# Felis catus AFG3L2 AAA+ ATPase domain-containing protein

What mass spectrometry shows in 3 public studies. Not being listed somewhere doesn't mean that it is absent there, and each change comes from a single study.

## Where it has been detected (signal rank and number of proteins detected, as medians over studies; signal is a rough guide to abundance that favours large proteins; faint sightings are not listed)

• renal cortex — no. 280 of 2600 (1 study)
• renal medulla — no. 400 of 2400 (1 study)
• oocytes — no. 480 of 3200 (1 study)
• skeletal muscle — no. 880 of 2100 (1 study)